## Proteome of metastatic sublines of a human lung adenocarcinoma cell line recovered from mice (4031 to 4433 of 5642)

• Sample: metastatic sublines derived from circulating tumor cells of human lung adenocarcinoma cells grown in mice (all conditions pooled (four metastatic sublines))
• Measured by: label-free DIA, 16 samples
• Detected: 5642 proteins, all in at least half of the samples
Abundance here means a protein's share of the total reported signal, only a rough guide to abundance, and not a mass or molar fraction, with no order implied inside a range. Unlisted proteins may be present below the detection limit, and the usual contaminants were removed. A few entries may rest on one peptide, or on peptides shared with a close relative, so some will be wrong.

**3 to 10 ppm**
Symbol,Protein
ABITRAM,Protein Abitram
ACBD6,Acyl-CoA-binding domain-containing protein 6
ACTR1B,Beta-centractin
ACTR6,Actin-related protein 6
ACTR8,Actin-related protein 8
AGO2,Protein argonaute-2
AIDA,"Axin interactor, dorsalization-associated protein"
AK5,Adenylate kinase isoenzyme 5
AKT1,RAC-alpha serine/threonine-protein kinase
ALKBH7,"Alpha-ketoglutarate-dependent dioxygenase alkB homolog 7, mitochondrial"
AMFR,E3 ubiquitin-protein ligase AMFR
AMIGO2,Amphoterin-induced protein 2
ANAPC10,Anaphase-promoting complex subunit 10
ANAPC2,Anaphase-promoting complex subunit 2
ANGEL2,Protein angel homolog 2
ANKFY1,Rabankyrin-5
ANKS1A,Ankyrin repeat and SAM domain-containing protein 1A
AP1S2,AP-1 complex subunit sigma-2
APEX2,DNA-(apurinic or apyrimidinic site) endonuclease 2
ARAF,Serine/threonine-protein kinase A-Raf
ARAP2,"Arf-GAP with Rho-GAP domain, ANK repeat and PH domain-containing protein 2"
ARHGAP11A,Rho GTPase-activating protein 11A
ARHGAP12,Rho GTPase-activating protein 12
ARHGEF17,Rho guanine nucleotide exchange factor 17
ASF1A,Histone chaperone ASF1A
ATF7,Cyclic AMP-dependent transcription factor ATF-7
ATG4B,Cysteine protease ATG4B
ATG7,Ubiquitin-like modifier-activating enzyme ATG7
ATRX,Transcriptional regulator ATRX
ATXN10,Ataxin-10
AUH,"Methylglutaconyl-CoA hydratase, mitochondrial"
AURKAIP1,Small ribosomal subunit protein mS38
BABAM2,BRISC and BRCA1-A complex member 2
BAG4,BAG family molecular chaperone regulator 4
BCAS3,BCAS3 microtubule associated cell migration factor
BCL7C,B-cell CLL/lymphoma 7 protein family member C
BET1,BET1 homolog
BICRA,BRD4-interacting chromatin-remodeling complex-associated protein
BORCS6,BLOC-1-related complex subunit 6
BORCS8,BLOC-1-related complex subunit 8
C19orf47,Uncharacterized protein C19orf47
C1orf174,UPF0688 protein C1orf174
C3,Complement C3
CAMK1D,Calcium/calmodulin-dependent protein kinase type 1D
CAMLG,Guided entry of tail-anchored proteins factor CAMLG
CAMSAP2,Calmodulin-regulated spectrin-associated protein 2
CAPN5,Calpain-5
CASC3,Protein CASC3
CBL,E3 ubiquitin-protein ligase CBL
CBX4,E3 SUMO-protein ligase CBX4
CCDC85C,Coiled-coil domain-containing protein 85C
CCN1,CCN family member 1
CCNYL1,Cyclin-Y-like protein 1
CD274,Programmed cell death 1 ligand 1
CD58,Lymphocyte function-associated antigen 3
CD63,CD63 antigen
CDC37L1,Hsp90 co-chaperone Cdc37-like 1
CDCA4,Cell division cycle-associated protein 4
CDH11,Cadherin-11
CDK2,Cyclin-dependent kinase 2
CDKAL1,Threonylcarbamoyladenosine tRNA methylthiotransferase
CDKN1B,Cyclin-dependent kinase inhibitor 1B
CDV3,Protein CDV3 homolog
CELF2,CUGBP Elav-like family member 2
CENPK,Centromere protein K
CENPO,Centromere protein O
CENPT,Centromere protein T
CFAP298,Cilia- and flagella-associated protein 298
CHCHD10,"Coiled-coil-helix-coiled-coil-helix domain-containing protein 10, mitochondrial"
CHD8,Chromodomain-helicase-DNA-binding protein 8
CHMP2B,Charged multivesicular body protein 2b
CHMP7,Charged multivesicular body protein 7
CHST14,Carbohydrate sulfotransferase 14
CIAO2A,Cytosolic iron-sulfur assembly component 2A
CKAP2L,Cytoskeleton-associated protein 2-like
CLGN,Calmegin
CNOT4,CCR4-NOT transcription complex subunit 4
COG5,Conserved oligomeric Golgi complex subunit 5
COL4A2,Collagen alpha-2(IV) chain
COMMD10,COMM domain-containing protein 10
CPEB4/CPEB2,Cytoplasmic polyadenylation element-binding protein 4
CRLF3,Cytokine receptor-like factor 3
CTBP2,C-terminal-binding protein 2
DCAF6,DDB1- and CUL4-associated factor 6
DCAKD,Dephospho-CoA kinase domain-containing protein
DCTN1,Dynactin subunit 1
DDI2,Protein DDI1 homolog 2
DDX43,Probable ATP-dependent RNA helicase DDX43
DHDDS,Dehydrodolichyl diphosphate synthase complex subunit DHDDS
DHFR,Dihydrofolate reductase
DHX34,Probable ATP-dependent RNA helicase DHX34
DIS3L2,DIS3-like exonuclease 2
DNAJB14,DnaJ homolog subfamily B member 14
DNAJC30,"DnaJ homolog subfamily C member 30, mitochondrial"
DNM1,Dynamin-1
DOCK10,Dedicator of cytokinesis protein 10
DOCK6,Dedicator of cytokinesis protein 6
DPCD,Protein DPCD
DPH2,2-(3-amino-3-carboxypropyl)histidine synthase subunit 2
DTX3L,E3 ubiquitin-protein ligase DTX3L
ECE1,Endothelin-converting enzyme 1
EDF1,Endothelial differentiation-related factor 1
EED,Polycomb protein EED
EEFSEC,Selenocysteine-specific elongation factor
EEPD1,Endonuclease/exonuclease/phosphatase family domain-containing protein 1
EFEMP1,EGF-containing fibulin-like extracellular matrix protein 1
EIF4G2,Eukaryotic translation initiation factor 4 gamma 2
ELF2,ETS-related transcription factor Elf-2
ELOF1,Transcription elongation factor 1 homolog
ELOVL5,Very long chain fatty acid elongase 5
ELP4,Elongator complex protein 4
EME1,Structure-specific endonuclease subunit EME1
ENPP1,Ectonucleotide pyrophosphatase/phosphodiesterase family member 1
EPC2,Enhancer of polycomb homolog 2
EPHX2,Bifunctional epoxide hydrolase 2
ERCC2,General transcription and DNA repair factor IIH helicase subunit XPD
ERCC4,DNA repair endonuclease XPF
ETFDH,"Electron transfer flavoprotein-ubiquinone oxidoreductase, mitochondrial"
FAM114A1,Protein NOXP20
FAM118B,Protein FAM118B
FAM177A1,Protein FAM177A1
FAM241B,Protein FAM241B
FAM3A,Protein FAM3A
FAM83D,Protein FAM83D
FAM8A1,Protein FAM8A1
FBXO21,F-box only protein 21
FBXO28,F-box only protein 28
FCHO2,F-BAR domain only protein 2
FGFR1OP2,FGFR1 oncogene partner 2
FGL2,Fibroleukin
FIZ1,Flt3-interacting zinc finger protein 1
FKBP11,Peptidyl-prolyl cis-trans isomerase FKBP11
FNTA,Protein farnesyltransferase/geranylgeranyltransferase type-1 subunit alpha
FOXA2,Hepatocyte nuclear factor 3-beta
FOXJ3,Forkhead box protein J3
GALNT3,Polypeptide N-acetylgalactosaminyltransferase 3
GATD1,Glutamine amidotransferase-like class 1 domain-containing protein 1
GCC1,GRIP and coiled-coil domain-containing protein 1
GDAP2,Ganglioside-induced differentiation-associated protein 2
GLRX2,"Glutaredoxin-2, mitochondrial"
GLT8D1,Glycosyltransferase 8 domain-containing protein 1
GMEB1,Glucocorticoid modulatory element-binding protein 1
GMNN,Geminin
GNAQ,Guanine nucleotide-binding protein G(q) subunit alpha
GPN1,GPN-loop GTPase 1
GRSF1,G-rich sequence factor 1
GSTZ1,Maleylacetoacetate isomerase
GTF2A1,Transcription initiation factor IIA subunit 1
GTSF1,Gametocyte-specific factor 1
GXYLT1,Glucoside xylosyltransferase 1
GZF1,GDNF-inducible zinc finger protein 1
HDDC2,5'-deoxynucleotidase HDDC2
HEATR5B,HEAT repeat-containing protein 5B
HIF1AN,Hypoxia-inducible factor 1-alpha inhibitor
HNF4A,Hepatocyte nuclear factor 4-alpha
HPCAL1,Hippocalcin-like protein 1
HPS6,BLOC-2 complex member HPS6
HSD17B7,3-keto-steroid reductase/17-beta-hydroxysteroid dehydrogenase 7
HYPK,Huntingtin-interacting protein K
ICMT,Protein-S-isoprenylcysteine O-methyltransferase
IGSF8,Immunoglobulin superfamily member 8
INAVA,Innate immunity activator protein
INPPL1,"Phosphatidylinositol 3,4,5-trisphosphate 5-phosphatase 2"
INTS3,Integrator complex subunit 3
INTS4,Integrator complex subunit 4
IQGAP2,Ras GTPase-activating-like protein IQGAP2
IQSEC1,IQ motif and SEC7 domain-containing protein 1
IRF3,Interferon regulatory factor 3
JAG1,Protein jagged-1
JAGN1,Protein jagunal homolog 1
JTB,Protein JTB
KAT6A,Histone acetyltransferase KAT6A
KATNA1,Katanin p60 ATPase-containing subunit A1
KHDRBS3,"KH domain-containing, RNA-binding, signal transduction-associated protein 3"
KIF14,Kinesin-like protein KIF14
KIF2A,Kinesin-like protein KIF2A
KIN,DNA/RNA-binding protein KIN17
KLC4,Kinesin light chain 4
KLF16,Krueppel-like factor 16
KLHL7,Kelch-like protein 7
KRT20,"Keratin, type I cytoskeletal 20"
KSR1,Kinase suppressor of Ras 1
LDAF1,Lipid droplet assembly factor 1
LDAH,Lipid droplet-associated hydrolase
LIG4,DNA ligase 4
LIN7A,Protein lin-7 homolog A
LMAN2L,VIP36-like protein
LRCH1,Leucine-rich repeat and calponin homology domain-containing protein 1
LRRC20,Leucine-rich repeat-containing protein 20
LRRC57,Leucine-rich repeat-containing protein 57
LRRFIP1,Leucine-rich repeat flightless-interacting protein 1
MACO1,Macoilin
MAFK,Transcription factor MafK
MAP2K3,Dual specificity mitogen-activated protein kinase kinase 3
MARVELD1,MARVEL domain-containing protein 1
MAVS,Mitochondrial antiviral-signaling protein
MCTS1,Malignant T-cell-amplified sequence 1
MEF2D,Myocyte-specific enhancer factor 2D
METTL17,"Ribosome assembly protein METTL17, mitochondrial"
METTL5,rRNA N(6)-adenosine-methyltransferase METTL5
MEX3A,RNA-binding protein MEX3A
MINDY3,Ubiquitin carboxyl-terminal hydrolase MINDY-3
MIOS,GATOR2 complex protein MIOS
MPRIP,Myosin phosphatase Rho-interacting protein
MPZL1,Myelin protein zero-like protein 1
MRPL43,Large ribosomal subunit protein mL43
MSL1,Male-specific lethal 1 homolog
MT-ND5,NADH-ubiquinone oxidoreductase chain 5
MVK,Mevalonate kinase
MXRA7,Matrix-remodeling-associated protein 7
MYO5B,Unconventional myosin-Vb
MYO6,Unconventional myosin-VI
NCCRP1,F-box only protein 50
NDUFAF1,"Complex I intermediate-associated protein 30, mitochondrial"
NFS1,Cysteine desulfurase
NFXL1,NF-X1-type zinc finger protein NFXL1
NFYC,Nuclear transcription factor Y subunit gamma
NHLRC3,NHL repeat-containing protein 3
NLRP10,"NACHT, LRR and PYD domains-containing protein 10"
NLRP7,"NACHT, LRR and PYD domains-containing protein 7"
NOL6,Nucleolar protein 6
NRP1,Neuropilin-1
NSF,Vesicle-fusing ATPase
NSUN5,28S rRNA (cytosine-C(5))-methyltransferase
NUDT14,Uridine diphosphate glucose pyrophosphatase NUDT14
NUMA1,Nuclear mitotic apparatus protein 1
OCLN,Occludin
OTUD4,OTU domain-containing protein 4
PAIP1,Polyadenylate-binding protein-interacting protein 1
PALS1,Protein PALS1
PAXBP1,PAX3- and PAX7-binding protein 1
PAXIP1,PAX-interacting protein 1
PCCA,"Propionyl-CoA carboxylase alpha chain, mitochondrial"
PCTP,Phosphatidylcholine transfer protein
PDCD2,Programmed cell death protein 2
PDE6D,"Retinal rod rhodopsin-sensitive cGMP 3',5'-cyclic phosphodiesterase subunit delta"
PDK1,"[Pyruvate dehydrogenase (acetyl-transferring)] kinase isozyme 1, mitochondrial"
PDSS2,All trans-polyprenyl-diphosphate synthase PDSS2
PEX1,Peroxisomal ATPase PEX1
PEX16,Peroxisomal membrane protein PEX16
PEX6,Peroxisomal ATPase PEX6
PGM3,Phosphoacetylglucosamine mutase
PHF21A,PHD finger protein 21A
PHKB,Phosphorylase b kinase regulatory subunit beta
PIAS1,E3 SUMO-protein ligase PIAS1
PIK3C3,Phosphatidylinositol 3-kinase catalytic subunit type 3
PIP4P1,"Type 1 phosphatidylinositol 4,5-bisphosphate 4-phosphatase"
PLA2G15,Lysosomal phospholipase A and acyltransferase
PLPP6,Polyisoprenoid diphosphate/phosphate phosphohydrolase PLPP6
PLXNA4,Plexin-A4
PNPO,Pyridoxine-5'-phosphate oxidase
PODXL,Podocalyxin
POM121C,Nuclear envelope pore membrane protein POM 121C
PPP2R2D,Serine/threonine-protein phosphatase 2A 55 kDa regulatory subunit B delta isoform
PPP2R5C,Serine/threonine-protein phosphatase 2A 56 kDa regulatory subunit gamma isoform
PRKAR2B,cAMP-dependent protein kinase type II-beta regulatory subunit
PSMG1,Proteasome assembly chaperone 1
PTDSS2,Phosphatidylserine synthase 2
PTGS2,Prostaglandin G/H synthase 2
PTK2B,Protein-tyrosine kinase 2-beta
PTPN11,Tyrosine-protein phosphatase non-receptor type 11
PTPN2,Tyrosine-protein phosphatase non-receptor type 2
PTPRM,Receptor-type tyrosine-protein phosphatase mu
PUS7L,Pseudouridylate synthase PUS7L
PYCR3,Pyrroline-5-carboxylate reductase 3
PYM1,Partner of Y14 and mago
RAB11FIP1,Rab11 family-interacting protein 1
RAB24,Ras-related protein Rab-24
RAB33B,Ras-related protein Rab-33B
RAB43,Ras-related protein Rab-43
RAB4B,Ras-related protein Rab-4B
RAP2B,Ras-related protein Rap-2b
RASL10B,Ras-like protein family member 10B
RASSF2,Ras association domain-containing protein 2
RBFA,"Putative ribosome-binding factor A, mitochondrial"
RBM45,RNA-binding protein 45
RBPMS,RNA-binding protein with multiple splicing
REEP6,Receptor expression-enhancing protein 6
RELB,Transcription factor RelB
REPIN1,DNA-binding protein REPIN1
REPS1,RalBP1-associated Eps domain-containing protein 1
RICTOR,Rapamycin-insensitive companion of mTOR
RIN2,Ras and Rab interactor 2
RIPK1,Receptor-interacting serine/threonine-protein kinase 1
RLIG1,RNA ligase 1
RMND1,Required for meiotic nuclear division protein 1 homolog
RNF114,E3 ubiquitin-protein ligase RNF114
RPTOR,Regulatory-associated protein of mTOR
RSAD1,"Radical S-adenosyl methionine domain-containing protein 1, mitochondrial"
RTL8C,Retrotransposon Gag-like protein 8C
SAMD4B,Protein Smaug homolog 2
SAR1B,Small COPII coat GTPase SAR1B
SAV1,Protein salvador homolog 1
SCAF8,SR-related and CTD-associated factor 8
SDC4,Syndecan-4
SDE2,Splicing regulator SDE2
SDR16C5,Epidermal retinol dehydrogenase 2
SEC13,Protein SEC13 homolog
SELENOI,Ethanolaminephosphotransferase 1
SELENOO,"Protein adenylyltransferase SelO, mitochondrial"
SELENOS,Selenoprotein S
SELENOT,Thioredoxin reductase-like selenoprotein T
SEMA7A,Semaphorin-7A
SETD3,Actin-histidine N-methyltransferase
SETMAR,Histone-lysine N-methyltransferase SETMAR
SHOC1,Protein shortage in chiasmata 1 ortholog
SHOC2,Leucine-rich repeat protein SHOC-2
SIRT3,"NAD-dependent protein deacetylase sirtuin-3, mitochondrial"
SKA3,Spindle and kinetochore-associated protein 3
SLC31A1,High affinity copper uptake protein 1
SLC44A1,Choline transporter-like protein 1
SLC46A1,Proton-coupled folate transporter
SLC6A6,Sodium- and chloride-dependent taurine transporter
SMAD1/SMAD5,Mothers against decapentaplegic homolog 1
SMARCAD1,SWI/SNF-related matrix-associated actin-dependent regulator of chromatin subfamily A containing DEAD/H box 1
SMARCE1,SWI/SNF-related matrix-associated actin-dependent regulator of chromatin subfamily E member 1
SMG5,Nonsense-mediated mRNA decay factor SMG5
SNAP25,Synaptosomal-associated protein 25
SNRPB,Small nuclear ribonucleoprotein-associated proteins B and B'
SNX1,Sorting nexin-1
SNX15,Sorting nexin-15
SNX18,Sorting nexin-18
SORL1,Sortilin-related receptor
SOWAHA,Ankyrin repeat domain-containing protein SOWAHA
SP2,Transcription factor Sp2
SPINDOC,Spindlin interactor and repressor of chromatin-binding protein
SPINT1,Kunitz-type protease inhibitor 1
SPPL2A,Signal peptide peptidase-like 2A
SQLE,Squalene monooxygenase
STX4,Syntaxin-4
SUFU,Suppressor of fused homolog
SYNM,Synemin
SYTL2,Synaptotagmin-like protein 2
TADA3,Transcriptional adapter 3
TBC1D10B,TBC1 domain family member 10B
TBC1D4,TBC1 domain family member 4
TBCEL,Tubulin-specific chaperone cofactor E-like protein
TDP2,Tyrosyl-DNA phosphodiesterase 2
TELO2,Telomere length regulation protein TEL2 homolog
TENM3,Teneurin-3
TGIF1/TGIF2,Homeobox protein TGIF1
THSD7A,Thrombospondin type-1 domain-containing protein 7A
TIMELESS,Protein timeless homolog
TIMM21,Mitochondrial import inner membrane translocase subunit Tim21
TINAGL1,Tubulointerstitial nephritis antigen-like
TMBIM6,Bax inhibitor 1
TMCC3,Transmembrane and coiled-coil domain protein 3
TMED7,Transmembrane emp24 domain-containing protein 7
TMEM115,Transmembrane protein 115
TMEM126A,Transmembrane protein 126A
TMEM177,Transmembrane protein 177
TMEM179B,Transmembrane protein 179B
TMEM63B,Mechanosensitive cation channel TMEM63B
TMEM9B,Transmembrane protein 9B
TNFRSF10B,Tumor necrosis factor receptor superfamily member 10B
TOE1,Target of EGR1 protein 1
TOP1MT,"DNA topoisomerase I, mitochondrial"
TOR2A,Torsin-2A
TP53BP2,Apoptosis-stimulating of p53 protein 2
TRAF3,TNF receptor-associated factor 3
TRIM24,Transcription intermediary factor 1-alpha
TRIM32,E3 ubiquitin-protein ligase TRIM32
TRIP11,Thyroid receptor-interacting protein 11
TRMT10A,tRNA methyltransferase 10 homolog A
TRPM4,Transient receptor potential cation channel subfamily M member 4
TRPT1,tRNA 2'-phosphotransferase 1
TSEN2,tRNA-splicing endonuclease subunit Sen2
TSR2,Pre-rRNA-processing protein TSR2 homolog
TTC13,Tetratricopeptide repeat protein 13
TUBAL3,Tubulin alpha chain-like 3
TUBB2B,Tubulin beta-2B chain
TUBGCP3,Gamma-tubulin complex component 3
TUBGCP6,Gamma-tubulin complex component 6
TUSC3,Dolichyl-diphosphooligosaccharide--protein glycosyltransferase subunit TUSC3
TXNIP,Thioredoxin-interacting protein
TXNRD1,"Thioredoxin reductase 1, cytoplasmic"
UBA1,Ubiquitin-like modifier-activating enzyme 1
UBE2R2,Ubiquitin-conjugating enzyme E2 R2
UBXN6,UBX domain-containing protein 6
UCHL5,Ubiquitin carboxyl-terminal hydrolase isozyme L5
UCKL1,Uridine-cytidine kinase-like 1
UNK,RING finger protein unkempt homolog
USF1,Upstream stimulatory factor 1
USP15,Ubiquitin carboxyl-terminal hydrolase 15
VAMP7,Vesicle-associated membrane protein 7
VPS35L,VPS35 endosomal protein-sorting factor-like
VPS51,Vacuolar protein sorting-associated protein 51 homolog
VPS53,Vacuolar protein sorting-associated protein 53 homolog
WASF3,Actin-binding protein WASF3
WWTR1,WW domain-containing transcription regulator protein 1
XPO4,Exportin-4
XRCC3,DNA repair protein XRCC3
YKT6,Synaptobrevin homolog YKT6
YTHDF1,YTH domain-containing family protein 1
ZCCHC8,Zinc finger CCHC domain-containing protein 8
ZDHHC20,Palmitoyltransferase ZDHHC20
ZNF330,Zinc finger protein 330
ZNF451,E3 SUMO-protein ligase ZNF451
ZNF516,Zinc finger protein 516
ZNF646,Zinc finger protein 646
ZNF830,Zinc finger protein 830
ZNG1F/ZNG1C/ZNG1E/…,Zinc-regulated GTPase metalloprotein activator 1F
ZWINT,Outer kinetochore KNL1 complex subunit ZWINT